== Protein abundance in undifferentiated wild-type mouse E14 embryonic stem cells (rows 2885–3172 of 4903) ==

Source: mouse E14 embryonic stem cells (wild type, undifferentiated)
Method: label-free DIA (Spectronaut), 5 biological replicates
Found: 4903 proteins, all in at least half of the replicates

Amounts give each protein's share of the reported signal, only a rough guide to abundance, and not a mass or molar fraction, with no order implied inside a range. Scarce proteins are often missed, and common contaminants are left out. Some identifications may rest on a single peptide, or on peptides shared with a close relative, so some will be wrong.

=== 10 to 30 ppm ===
Abcb7, Iron-sulfur clusters transporter ABCB7, mitochondrial
Abi1, Abl interactor 1
Acadl, Long-chain specific acyl-CoA dehydrogenase, mitochondrial
Acsl3, Fatty acid CoA ligase Acsl3
Actr1a, Alpha-centractin
Add1, Alpha-adducin
Adprs, ADP-ribosylhydrolase ARH3
Afg3l1, Mitochondrial inner membrane m-AAA protease component AFG3L1
Ahdc1, Transcription factor Gibbin
Akap1, A-kinase anchor protein 1, mitochondrial
Aldh16a1, Aldehyde dehydrogenase family 16 member A1
Als2, Alsin
Anapc2, Anaphase-promoting complex subunit 2
Anapc7, Anaphase-promoting complex subunit 7
Ankfy1, Rabankyrin-5
Anpep, Aminopeptidase N
Anxa4, Annexin A4
Anxa5, Annexin A5
Ap3m1, AP-3 complex subunit mu-1
Apip, Methylthioribulose-1-phosphate dehydratase
Atad2, ATPase family AAA domain-containing protein 2
Atp6ap1, V-type proton ATPase subunit S1
Atp6ap2, Renin receptor
Atxn2, Ataxin-2
Babam2, BRISC and BRCA1-A complex member 2
Bag4, BAG family molecular chaperone regulator 4
Bak1, Bcl-2 homologous antagonist/killer
Bckdhb, 2-oxoisovalerate dehydrogenase subunit beta, mitochondrial
Bckdk, Branched-chain alpha-ketoacid dehydrogenase kinase
Brd7, Bromodomain-containing protein 7
Brsk2, Serine/threonine-protein kinase BRSK2
Carhsp1, Calcium-regulated heat stable protein 1
Ccdc171, Coiled-coil domain-containing protein 171
Ccdc22, Coiled-coil domain-containing protein 22
Ccdc43, Coiled-coil domain-containing protein 43
Ccnk, Cyclin-K
Cdc16, Cell division cycle protein 16 homolog
Cdc42ep4, Cdc42 effector protein 4
Cdk13, Cyclin-dependent kinase 13
Cdk6, Cyclin-dependent kinase 6
Cenpe, Centromere-associated protein E
Cfl2, Cofilin-2
Chp1, Calcineurin B homologous protein 1
Clgn, Calmegin
Clpb, Mitochondrial disaggregase
Cnpy3, Protein canopy homolog 3
Cnpy4, Protein canopy homolog 4
Col4a1, Collagen alpha-1(IV) chain
Cryz, Quinone oxidoreductase
Csk, Tyrosine-protein kinase CSK
Ctdp1, RNA polymerase II subunit A C-terminal domain phosphatase
Ctdspl2, CTD small phosphatase-like protein 2
Cubn, Cubilin
Cwf19l1, CWF19-like protein 1
Cyfip2, Cytoplasmic FMR1-interacting protein 2
Dcaf1, DDB1- and CUL4-associated factor 1
Ddx41, Probable ATP-dependent RNA helicase DDX41
Dmrt1, Doublesex- and mab-3-related transcription factor 1
Dna2, DNA replication ATP-dependent helicase/nuclease DNA2
Dnajc24, DnaJ homolog subfamily C member 24
Dph5, Diphthine methyl ester synthase
Dtd2, D-aminoacyl-tRNA deacylase 2
Dus3l, tRNA-dihydrouridine(47) synthase [NAD(P)(+)]-like
Eaf1, ELL-associated factor 1
Eef1akmt1, EEF1A lysine methyltransferase 1
Ehmt2, Histone-lysine N-methyltransferase EHMT2
Eif1ad, Probable RNA-binding protein EIF1AD
Emc3, ER membrane protein complex subunit 3
Emc7, Endoplasmic reticulum membrane protein complex subunit 7
Enpp3, Ectonucleotide pyrophosphatase/phosphodiesterase family member 3
Ep300, Histone acetyltransferase p300
Epm2aip1, EPM2A-interacting protein 1
Erlec1, Endoplasmic reticulum lectin 1
Exoc4, Exocyst complex component 4
FAM120A, Constitutive coactivator of PPAR-gamma-like protein 1
Fn1, Fibronectin
Fndc3a, Fibronectin type-III domain-containing protein 3A
Galnt1, Polypeptide N-acetylgalactosaminyltransferase 1
Gatd1, Glutamine amidotransferase-like class 1 domain-containing protein 1
Gcsh, Glycine cleavage system H protein, mitochondrial
Gfm2, Ribosome-releasing factor 2, mitochondrial
Gga2, ADP-ribosylation factor-binding protein GGA2
Ggh, Gamma-glutamyl hydrolase
Gldc, Glycine dehydrogenase (decarboxylating), mitochondrial
Gmnn, Geminin
Gmppa, Mannose-1-phosphate guanylyltransferase regulatory subunit alpha
Gna13, Guanine nucleotide-binding protein subunit alpha-13
Gpn1, GPN-loop GTPase 1
Gtf3c5, General transcription factor 3C polypeptide 5
Hacd2, Very-long-chain (3R)-3-hydroxyacyl-CoA dehydratase 2
Hagh, Hydroxyacylglutathione hydrolase, mitochondrial
Hccs, Holocytochrome c-type synthase
Hdac3, Histone deacetylase 3
Hddc2, 5'-deoxynucleotidase HDDC2
Hdhd2, Haloacid dehalogenase-like hydrolase domain-containing protein 2
Hdhd5, Haloacid dehalogenase-like hydrolase domain-containing 5
Herc2, E3 ubiquitin-protein ligase HERC2
Hgh1, Protein HGH1 homolog
Higd1a, HIG1 domain family member 1A, mitochondrial
Hip1, Huntingtin-interacting protein 1
Hook1, Protein Hook homolog 1
Hpdl, 4-hydroxyphenylpyruvate dioxygenase-like protein
Hspg2, Basement membrane-specific heparan sulfate proteoglycan core protein
Ing4, Inhibitor of growth protein 4
Ino80, Chromatin-remodeling ATPase INO80
IntS13, Integrator complex subunit 13
Ints7, Integrator complex subunit 7
Itga5, Integrin alpha-5
Katna1, Katanin p60 ATPase-containing subunit A1
Kdm2a, Lysine-specific demethylase 2A
Kgd4, Alpha-ketoglutarate dehydrogenase component 4
Khdc4, KH homology domain-containing protein 4
Klhdc4, Kelch domain-containing protein 4
Kri1, Protein KRI1 homolog
Kti12, Protein KTI12 homolog
Kyat3, Kynurenine--oxoglutarate transaminase 3
Lamtor2, Ragulator complex protein LAMTOR2
Larp4b, La-related protein 4B
Lims1, LIM and senescent cell antigen-like-containing domain protein 1
Lire1, LINE-1 retrotransposable element ORF1 protein
Lpcat1, Lysophosphatidylcholine acyltransferase 1
Lsm1, U6 snRNA-associated Sm-like protein LSm1
Lss, Lanosterol synthase
Lxn, Latexin
Mark2, Serine/threonine-protein kinase MARK2
Mcrip1, Mapk-regulated corepressor-interacting protein 1
Med10, Mediator of RNA polymerase II transcription subunit 10
Men1, Menin
Mepce, 7SK snRNA methylphosphate capping enzyme
Mest, Mesoderm-specific transcript protein
Mfge8, Lactadherin
Mfn1, Mitofusin-1
Mgst3, Glutathione S-transferase 3, mitochondrial
Minpp1, Multiple inositol polyphosphate phosphatase 1
Mlh1, DNA mismatch repair protein Mlh1
Mme, Neprilysin
Mpst, 3-mercaptopyruvate sulfurtransferase
Mre11, Double-strand break repair protein MRE11
Mrpl1, Large ribosomal subunit protein uL1m
Mrpl10, Large ribosomal subunit protein uL10m
Mrpl19, Large ribosomal subunit protein bL19m
Mrpl24, Large ribosomal subunit protein uL24m
Mrpl3, Large ribosomal subunit protein uL3m
Mrpl38, Large ribosomal subunit protein mL38
Mrpl40, Large ribosomal subunit protein mL40
Mrpl45, Large ribosomal subunit protein mL45
Mrpl53, Large ribosomal subunit protein mL53
Mrpl55, Large ribosomal subunit protein mL55
Mrrf, Ribosome-recycling factor, mitochondrial
Mtmr7, Phosphatidylinositol-3-phosphate phosphatase MTMR7
Mtmr9, Myotubularin-related protein 9
Mtnd1, NADH-ubiquinone oxidoreductase chain 1
Myh11, Myosin-11
Myo1b, Unconventional myosin-Ib
Naxd, ATP-dependent (S)-NAD(P)H-hydrate dehydratase
Ncoa3, Nuclear receptor coactivator 3
Ndc80, Kinetochore protein NDC80 homolog
Nde1, Nuclear distribution protein nudE homolog 1
Ndufa6, NADH dehydrogenase [ubiquinone] 1 alpha subcomplex subunit 6
Ndufab1, Acyl carrier protein, mitochondrial
Ndufb8, NADH dehydrogenase [ubiquinone] 1 beta subcomplex subunit 8, mitochondrial
Nelfcd, Negative elongation factor D
Nemf, Ribosome quality control complex subunit NEMF
Nfya, Nuclear transcription factor Y subunit alpha
Nipsnap2, Protein NipSnap homolog 2
Nkrf, NF-kappa-B-repressing factor
Npl, N-acetylneuraminate lyase
Nploc4, Nuclear protein localization protein 4 homolog
Nsun5, 28S rRNA (cytosine-C(5))-methyltransferase
Nuf2, Kinetochore protein Nuf2
Nup210, Nuclear pore membrane glycoprotein 210
Ociad1, OCIA domain-containing protein 1
Optn, Optineurin
Paip1, Polyadenylate-binding protein-interacting protein 1
Pals2, Protein PALS2
Parvb, Beta-parvin
Paxbp1, PAX3- and PAX7-binding protein 1
Pc, Pyruvate carboxylase, mitochondrial
Pck2, Phosphoenolpyruvate carboxykinase [GTP], mitochondrial
Pigs, GPI-anchor transamidase component PIGS
Pinx1, PIN2/TERF1-interacting telomerase inhibitor 1
Pisd, Phosphatidylserine decarboxylase proenzyme, mitochondrial
Plcd1, 1-phosphatidylinositol 4,5-bisphosphate phosphodiesterase delta-1
Plekha7, Pleckstrin homology domain-containing family A member 7
Polr2j, DNA-directed RNA polymerase II subunit RPB11
Postn, Periostin
Ppp2r5e, Serine/threonine-protein phosphatase 2A 56 kDa regulatory subunit epsilon isoform
Ppp6c, Serine/threonine-protein phosphatase 6 catalytic subunit
Ppp6r2, Serine/threonine-protein phosphatase 6 regulatory subunit 2
Prrc2a, Protein PRRC2A
Ptp4a2, Protein tyrosine phosphatase type IVA 2
Ptpn11, Tyrosine-protein phosphatase non-receptor type 11
Ptpn23, Tyrosine-protein phosphatase non-receptor type 23
Pus10, tRNA pseudouridine synthase Pus10
Pycard, Apoptosis-associated speck-like protein containing a CARD
Q91V76, Ester hydrolase C11orf54 homolog
Rab4a, Ras-related protein Rab-4A
Rabl6, Rab-like protein 6
Ranbp9, Ran-binding protein 9
Rars2, Probable arginine--tRNA ligase, mitochondrial
Rbm7, RNA-binding protein 7
Rbms2, RNA-binding motif, single-stranded-interacting protein 2
Rexo4, RNA exonuclease 4
Riox1, Ribosomal oxygenase 1
Rnf220, E3 ubiquitin-protein ligase Rnf220
RO60, RNA-binding protein Ro60
Rpusd2, Pseudouridylate synthase RPUSD2
Rras2, Ras-related protein R-Ras2
Rrp36, Ribosomal RNA processing protein 36 homolog
Rwdd4, RWD domain-containing protein 4
Sap130, Histone deacetylase complex subunit SAP130
Sars2, Serine--tRNA ligase, mitochondrial
Scamp4, Secretory carrier-associated membrane protein 4
Scarb2, Lysosome membrane protein 2
Sdhaf4, Succinate dehydrogenase assembly factor 4, mitochondrial
Sdk2, Protein sidekick-2
Selenot, Thioredoxin reductase-like selenoprotein T
Sh3glb1, Endophilin-B1
Shq1, Protein SHQ1 homolog
Sigmar1, Sigma non-opioid intracellular receptor 1
Slc27a4, Long-chain fatty acid transport protein 4
Slc31a1, High affinity copper uptake protein 1
Slc35b1, Solute carrier family 35 member B1
Smarca1, SWI/SNF-related matrix-associated actin-dependent regulator of chromatin subfamily A member 1
Snf8, Vacuolar-sorting protein SNF8
Spats2, Spermatogenesis-associated serine-rich protein 2
Sptlc1, Serine palmitoyltransferase 1
Srp19, Signal recognition particle 19 kDa protein
Srpra, Signal recognition particle receptor subunit alpha
Stag2, Cohesin subunit SA-2
Stn1, CST complex subunit STN1
Strbp, Spermatid perinuclear RNA-binding protein
Suds3, Sin3 histone deacetylase corepressor complex component SDS3
Surf2, Surfeit locus protein 2
Swap70, Switch-associated protein 70
Taco1, Translational activator of cytochrome c oxidase 1
Taf12, Transcription initiation factor TFIID subunit 12
Tbl2, Transducin beta-like protein 2
Timm22, Mitochondrial import inner membrane translocase subunit Tim22
Tm9sf1, Transmembrane 9 superfamily member 1
Tmed2, Transmembrane emp24 domain-containing protein 2
Tmed4, Transmembrane emp24 domain-containing protein 4
Tmem14c, Transmembrane protein 14C
Tmem87a, Transmembrane protein 87A
Tmx3, Protein disulfide-isomerase TMX3
Tnfaip8, Tumor necrosis factor alpha-induced protein 8
Toe1, Target of EGR1 protein 1
Tollip, Toll-interacting protein
Tor1aip1, Torsin-1A-interacting protein 1
Tp53, Cellular tumor antigen p53
Tpm2, Tropomyosin beta chain
Tpmt, Thiopurine S-methyltransferase
Tprg1l, Tumor protein p63-regulated gene 1-like protein
Tram1, Translocating chain-associated membrane protein 1
Trappc2, Trafficking protein particle complex subunit 2
Trappc5, Trafficking protein particle complex subunit 5
Trmt10c, tRNA methyltransferase 10 homolog C
Tst, Thiosulfate sulfurtransferase
Ttc39b, Tetratricopeptide repeat protein 39B
Ttc4, Tetratricopeptide repeat protein 4
Tut1, Speckle targeted PIP5K1A-regulated poly(A) polymerase
Txnip, Thioredoxin-interacting protein
Uap1l1, UDP-N-acetylhexosamine pyrophosphorylase-like protein 1
Ube2q1, Ubiquitin-conjugating enzyme E2 Q1
Ube2r2, Ubiquitin-conjugating enzyme E2 R2
Ublcp1, Ubiquitin-like domain-containing CTD phosphatase 1
Ubp1, Upstream-binding protein 1
Ubxn4, UBX domain-containing protein 4
Uqcc1, Ubiquinol-cytochrome c reductase complex assembly factor 1
Uqcc3, Ubiquinol-cytochrome-c reductase complex assembly factor 3
Utp25, U3 small nucleolar RNA-associated protein 25 homolog
Vamp2, Vesicle-associated membrane protein 2
Vkorc1l1, Vitamin K epoxide reductase complex subunit 1-like protein 1
Vps28, Vacuolar protein sorting-associated protein 28 homolog
Vps36, Vacuolar protein-sorting-associated protein 36
Vps37b, Vacuolar protein sorting-associated protein 37B
Vrk3, Serine/threonine-protein kinase VRK3
Washc1, WASH complex subunit 1
Wdr70, WD repeat-containing protein 70
Wdr73, Integrator complex assembly factor WDR73
Wdr76, WD repeat-containing protein 76
Wdr89, WD repeat-containing protein 89
Wrnip1, ATPase WRNIP1
Ythdc1, YTH domain-containing protein 1
Znf106, Zinc finger protein 106
Znf512, Zinc finger protein 512
Zscan10, Zinc finger and SCAN domain-containing protein 10
Zwint, Outer kinetochore KNL1 complex subunit ZWINT